== LD27256p (Dmel\CG8237) in Drosophila melanogaster [Q7JXC6] ==

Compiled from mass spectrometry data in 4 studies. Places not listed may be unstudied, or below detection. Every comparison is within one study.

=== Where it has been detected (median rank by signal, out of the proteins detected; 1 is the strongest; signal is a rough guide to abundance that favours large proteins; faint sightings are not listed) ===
prepupa | rank 4600 of 6900 (1 study)

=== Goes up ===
Drosophila S2R+ cells; Fl(2)d knockdown vs lacZ control knockdown: 1.7x (n=4)

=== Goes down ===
dissected guts of adult male Drosophila melanogaster; P. entomophila infection (6 h) vs uninfected: 1.7x (n=5)
dissected guts of adult male Drosophila melanogaster; P. entomophila infection (16 h) vs uninfected: 2.1x (n=5)
dissected guts of adult female Drosophila melanogaster; P. entomophila infection (16 h) vs uninfected: 2.1x (n=5)

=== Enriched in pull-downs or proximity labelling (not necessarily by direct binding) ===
anti-V5 pull-downs from Drosophila melanogaster S2 cells; V5-Sting pull-down vs EGFP control: 8.9x (n=6)
anti-V5 pull-downs from Drosophila melanogaster S2 cells; V5-Sting with cGAS pull-down vs EGFP control: 6.4x (n=6)